## Sus scrofa Docosahexaenoic acid omega-hydroxylase CYP4F3-like (LOC110259328)

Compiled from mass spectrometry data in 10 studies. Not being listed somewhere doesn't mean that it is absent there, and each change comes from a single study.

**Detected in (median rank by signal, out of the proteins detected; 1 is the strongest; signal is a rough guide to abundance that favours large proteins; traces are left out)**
* kidney — #320 of 3300 (1 study)
* endometrium — #1100 of 5100 (1 study)
* liver — #1500 of 3700 (2 studies, 400 to 2700)
* breast — #1500 of 2200 (1 study)
* pituitary gland — #3600 of 6400 (1 study)
* lung — #3100 of 4600 (1 study)

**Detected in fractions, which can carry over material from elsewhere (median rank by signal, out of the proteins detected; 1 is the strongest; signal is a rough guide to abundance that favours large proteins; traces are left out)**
* liver, microsomes — #260 of 1800 (1 study)
* liver, microsomes — #470 of 1600 (1 study)

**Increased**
* backfat of Ningxiang barrow pigs | 240 days vs 60 days of age | 1.8x (n=3)
* backfat of Ningxiang barrow pigs | 360 days vs 60 days of age | 1.4x (n=3)